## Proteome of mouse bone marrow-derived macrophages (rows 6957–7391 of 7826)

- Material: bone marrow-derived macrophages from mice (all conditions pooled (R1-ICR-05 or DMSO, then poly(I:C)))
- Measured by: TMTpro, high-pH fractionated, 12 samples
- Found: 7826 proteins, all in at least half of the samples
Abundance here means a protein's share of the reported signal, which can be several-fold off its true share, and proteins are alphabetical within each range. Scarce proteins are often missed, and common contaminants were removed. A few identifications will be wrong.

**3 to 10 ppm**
- Abcg2
- Abhd17a
- Accs
- Acd
- Acot1
- Adcy9
- Adissp
- Ago3
- Akr1b7
- Akt3
- Aldh1a7
- Alg13
- Alpk1
- Ammecr1l
- Anapc16
- Ankle1
- Ankrd13c
- Ano8
- Ap3m2
- Arhgap19
- Arhgef12
- Arhgef17
- Arid5a
- Ark2n
- Arxes2
- Aspm
- Atf6b
- Atf7
- Atg10
- Atg4c
- B3galt4
- Bcam
- Bcl7c
- Bcl9l
- Bcorl1
- Bcr
- Blk
- Bnip3
- Borcs7
- Braf
- Btbd7
- C2cd2
- Calhm6
- Casd1
- Casp2
- Cbll1
- Ccdc125
- Ccl12
- Ccl3
- Ccn1
- Cd302
- Cd81
- Cdc42bpa
- Cdca7
- Cdca7l
- Cdk20
- Cdyl2
- Cebpg
- Cep170b
- Cep63
- Cep72
- Cers4
- Cfap410
- Cfap54
- Chac2
- Chchd7
- Chd5
- Chfr
- Chml
- Clcn4
- Cldnd1
- Clec2d
- Clec4d
- COA4
- Coa5
- Col2a1
- Coq10b
- Coq3
- Crcp
- Csnk1e
- Csnk1g3
- Ctla2a
- Ctnna2
- Ctnnbip1
- Cxcl10
- Cxcl2
- Dcaf10
- Dcaf15
- Dcn
- Ddb2
- Ddr2
- Ddx11
- Dennd3
- Dnah5
- Dnah8
- Dnajb9
- Dnajc14
- Dock3
- Dpysl4
- Dtx2
- Dus4l
- Dusp28
- Dusp7
- Ear1
- Eeig2
- Efemp2
- Eif1ad
- Eif1b
- Eif4ebp1
- Eif4ebp2
- Elf4
- Epha2
- Ercc5
- Eri3
- Esco1
- Exd2
- Exo1
- F11r
- Fam219b
- Fam78a
- Fan1
- Fanca
- Fars2
- Fastkd1
- Fbln1
- Fbn2
- Fbxl15
- Fbxl2
- Fbxo21
- Fbxo42
- Fbxo46
- Fcn1
- Fem1aa
- Fgl2
- Flywch1
- Foxj3
- Frs2
- Galnt3
- Galt
- Gbgt1
- Gbp5
- Ggact
- Gimap4
- Gnat3
- Gpatch3
- Gpbp1l1
- Gpr137b
- Grk5
- Gspt2
- H2bc26
- Hacd4
- Haspin
- Hexim2
- Hhex
- Hide1
- Hmces
- Hmg20b
- Hspa1l
- Ift20
- Igfbp7
- Il1r2
- Il6st
- Ino80c
- Inpp5j
- Iqcb1
- Irs2
- Itga8
- Jak2
- Kank3
- Kat2a
- Kat6b
- Katnbl1
- Kbtbd4
- Kct2
- Kctd20
- Kdm4b
- Kdm5b
- Klf10
- Klf4
- Klhdc10
- Klhl18
- Klhl36
- Klra2
- L3hypdh
- Laptm5
- Lcorl
- Ldb1
- Leprot
- Lilrb4b
- Lipt1
- Lonrf3
- Lpin1
- Lrif1
- Lrp10
- Lrp12
- Lrp6
- Lrrcc1
- Lyplal1
- Lysmd3
- Lyz1
- Macir
- Maf1
- Maml1
- Mapda
- Matk
- Mcam
- Mcoln1
- Mdfic
- Med9
- Mettl15
- Mettl21A
- Mettl5
- Mfsd13a
- Mgrn1
- Miga2
- Mlx
- Mmaa
- Mmp12
- Mms22l
- Mospd3
- Mrgbp
- Mrps33
- Mrs2
- Msantd4
- Msi2
- Msrb3
- Mtbp
- Mtfr2
- Mtnd4
- Myh11
- Myh3
- Myo1d
- Mzt2
- Naa38
- Naa80
- Naf1
- Naip5
- Nbea
- Ncoa1
- Nedd9
- Nfatc3
- Nid2
- Nme6
- Nol3
- Nt5e
- Nudt8
- Nus1
- Ociad2
- Olfm1
- Osbpl5
- Osbpl6
- Otc
- P2ry6
- Pam
- Pbp2
- Pbx2
- Pcbp4
- Pcnx3
- Pdxp
- Pex11g
- Pex13
- Pex7
- Pheta1
- Phkg1
- Pias2
- Pigo
- Pilra
- Pinx1
- Pja1
- Pklr
- Pkn3
- Pla2g12a
- Plcd1
- Plekhj1
- Plxnb3
- Polr1h
- Pomgnt1
- Pomt1
- Pomt2
- Pop5
- Ppm1d
- Ppm1k
- Ppp1r16a
- Ppp6r2
- Pptc7
- Prkg1
- Proser3
- Ptdss2
- Ptgfrn
- Pttg1
- Pyroxd2
- Q3TTL0, Uncharacterized protein C3orf38 homolog
- Q8K207, Uncharacterized protein C1orf21 homolog
- Q922M7, Ashwin
- Qpct
- Qpctl
- Rab20
- Rab2b
- Rab3ip
- Rad17
- Rad54l
- Rad9a
- Rbfox1
- Rbm12b2
- Rbm15b
- Rcc1l
- Rdh10
- Rexo1
- Rfwd3
- Rgcc
- Rgs1
- Rgs2
- Ring1
- Rmi1
- Rnd3
- Rnf168
- Rnf170
- Rnf19a
- Rnf26
- Rnft1
- rp9
- Rpgrip1l
- Rps27
- Rps27l
- Rtel1
- Rttn
- Runx2
- Rusc1
- Rusc2
- Samd4b
- Sap30l
- Saysd1
- Scamp4
- Selenon
- Sergef
- Setd1b
- Sft2d2
- Sh2b1
- Sh2b2
- Shpk
- Ska2
- Skil
- Slc11a2
- Slc1a4
- Slc25a28
- Slc25a31
- Slc29a1
- Slc2a8
- Slc2a9
- Slc35b1
- Slc5a6
- Snap25
- Snx21
- Sorbs1
- Sorbs3
- Sort1
- Sppl2b
- Spred1
- Srf
- Srr
- Strbp
- Suco
- Syvn1
- Tada1
- Taf7
- Taf9b
- Tbc1d7
- Tbc1d8
- Ten1
- Tgfb1i1
- Timm17a
- Tinagl1
- Tk2
- Tle1
- Tm2d2
- Tmem143
- Tmem219
- Tmod1
- Tmub1
- Tmub2
- Tnfrsf1a
- Tob2
- Tomm40l
- Topors
- Tor2a
- Trdmt1
- Trim37
- Trim44
- Trim8
- Trpc4ap
- Trpm4
- Tsc22d3
- Tspyl1
- Ttc12
- Ttc21b
- Tti1
- Tubb4a
- Tyrobp
- Tysnd1
- Ubxn2b
- Ubxn8
- Unkl
- Uros
- Usp20
- Usp36
- Usp45
- Usp6nl
- Vamp2
- Vamp5
- Vcam1
- Vkorc1
- Vps54
- Wdcp
- Wipi1
- Wnk2
- Wrap73
- Xrcc5
- Yju2b
- Zbtb14
- Zc3h12a
- Zcchc10
- Zdhhc9
- Zfand2a
- Zfp37
- Zkscan3
- Zmym5
- Znf280c
- Znf431
- Znf48
- Znf654
- Znf746
- Znhit3
- Zscan21
- Zswim6
- Zup1